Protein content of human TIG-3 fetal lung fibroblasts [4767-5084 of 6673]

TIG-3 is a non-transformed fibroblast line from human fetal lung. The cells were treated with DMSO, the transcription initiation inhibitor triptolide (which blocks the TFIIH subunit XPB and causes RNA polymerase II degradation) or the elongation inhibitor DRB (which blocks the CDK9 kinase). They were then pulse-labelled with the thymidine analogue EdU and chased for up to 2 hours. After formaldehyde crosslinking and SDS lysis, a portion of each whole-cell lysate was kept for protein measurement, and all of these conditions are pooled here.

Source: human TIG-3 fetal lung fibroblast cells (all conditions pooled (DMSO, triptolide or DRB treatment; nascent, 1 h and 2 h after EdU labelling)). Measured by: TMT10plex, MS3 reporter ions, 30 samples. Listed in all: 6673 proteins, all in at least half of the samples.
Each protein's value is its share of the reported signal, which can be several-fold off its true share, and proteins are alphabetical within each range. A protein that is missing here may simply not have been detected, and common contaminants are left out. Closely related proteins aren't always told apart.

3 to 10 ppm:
- ABHD10
- ABHD17A/ABHD17C
- ABLIM1
- ACAD11
- AGFG2
- ALG3
- ALG8
- AP3M2
- APOO
- APRT
- ARHGAP23
- ARID4A
- ARL14EP
- ASB6
- ATF7
- ATL1
- ATRIP
- AVL9
- AZI2
- non-specific serine/threonine protein kinase (B4E2V3)
- BBS4
- BCAP29
- BCS1L
- BDH2
- BICD1
- BICRA
- BIRC5
- BOLA2
- BRPF3
- C11orf98
- C18orf21
- C5orf24
- CAMKK2
- CAPN15
- CARS2
- CBLL1
- CBX6
- CCDC59
- CCDC91
- CCN2
- CCNB2
- CDC25C
- CDC7
- CENPN
- CEP152
- CEP192
- CEP41
- CHFR
- CHRAC1
- CHST3
- CISD1
- CKS1B
- CLDND1
- CLK1
- CNOT6
- COMMD3
- CPNE7
- CRLF3
- CSGALNACT2
- CTNNAL1
- CTU1
- DAXX
- DCAF16
- DCLK2
- DCN
- DEGS1
- DNAJC15
- DRAP1
- DTNBP1
- DUSP1
- DYNC2I2
- EARS2
- ECI1
- EI24
- EIF1AD
- ELF2
- EPHB4
- EPHX1
- ERICH1
- EXOSC5
- FAM133B
- FAM76B
- FASTKD5
- FBLN1
- FBN2
- FBXL6
- FBXO3
- FDFT1
- FEM1B
- FER
- FERRY3
- FGD4
- FLCN
- FLYWCH2
- FOXC2
- FOXF1
- FOXRED1
- FRA10AC1
- FZD6
- GALNT4
- GDAP2
- GLMN
- GMEB1
- GPN1
- GRAMD1A
- GRK2
- GRPEL1
- GSS
- GSTK1
- GTPBP2
- GTPBP6
- GTSE1
- HADH
- HAUS1
- HAUS2
- HAUS4
- HAUS8
- HJURP
- ICAM1
- ICE1
- IFT88
- IGBP1
- INPP1
- IRAK4
- ITPR2
- ITPRIP
- JADE1
- JAM3
- KANK1
- KAT6A
- KBTBD2
- KDM5B
- KIF18B
- KIFAP3
- KLF16
- LPCAT3
- LRRC57
- LSM1
- LTBP2
- MADD
- MAFF
- MAP3K5
- MAP3K6
- MARF1
- MATN2
- MBTPS1
- MED10
- MED13
- MED13L
- MINPP1
- MMUT
- MOXD1
- MPDU1
- MROH1
- MRPL50
- MRPL55
- MRPL57
- MSTO1
- MTM1
- MVK
- MXRA7
- MYADM
- MYH3
- NANP
- NCOA3
- NCOA6
- NDEL1-PDGFRB
- NEFM
- NEK1
- NFS1
- NISCH
- NKAP
- NOA1
- NOTCH1
- NPM3
- NRK
- NTAQ1
- NTMT1
- NUFIP1
- OCIAD2
- OGFOD1
- OGFOD3
- ORC6
- PAAF1
- PAFAH1B3
- PANK3/PANK2
- PAPOLG
- PARP9
- PCBP4
- PCDH18
- PCLAF
- PDCL
- PDLIM3
- PEX3
- PHF12
- PHF19
- PHF21A
- PIGU
- PIP4K2C
- PKNOX1
- PLEKHA2
- PLEKHF2
- PLEKHG2
- POLK
- POLR1G
- POLR2M
- PRDM10
- PRORP
- PSD3
- PTPRG
- Paraoxonase (Q86X69)
- QDPR
- RAB27A
- RALGAPA1
- RANBP10
- RAPGEF2
- RBIS
- RBL1
- RBM23
- RBSN
- RCC1L
- RECQL4
- REEP5
- REPIN1
- RFFL
- RFT1
- RGPD3
- RGS20
- RNF11
- RNF123
- RNPC3
- RNPS1
- RPAP1
- RRAS2
- RXRA/RXRG
- S100A4
- SAV1
- SCAPER
- SCO1
- SCO2
- SELENOF
- SELENON
- SEMA4C
- SERPINB1
- SGCD
- SH3RF1
- SHMT1
- SIRT6
- SIX4
- SLC30A6
- SLC33A1
- SLC39A14
- SLC4A2
- SNX4
- SP110
- SPAG7
- SSBP3
- SSH3
- STIM2
- STING1
- STRIP2
- STX16
- SUPT20H
- TARS2
- TDP2
- TEKT2
- TGFBR1
- TIMMDC1
- TIMP2
- TMEM115
- TMEM126A
- TMEM205
- TNIP1
- TNRC18
- TOP3A
- TPM1
- TRABD
- TRAF5
- TRAF6
- TRNT1
- TROPH
- TSC1
- TSC22D2
- TSPYL4
- TTC38
- TTYH3
- TULP3
- TXNDC12
- UBAC2
- USP22/USP27X
- USP32
- UVRAG
- UXS1
- VAMP2
- VEPH1
- VEZT
- VKORC1
- VPS28
- WDR45B
- WDR81
- WWP2
- YAF2
- ZBTB10
- ZBTB14
- ZCCHC4
- ZCRB1
- ZDHHC13
- ZFP36L2
- ZFTRAF1
- ZFYVE19
- ZMIZ2
- ZMYM1
- ZNF143
- ZNF706
- ZNF827
- ZNF93
- ZNRD2
- ZZZ3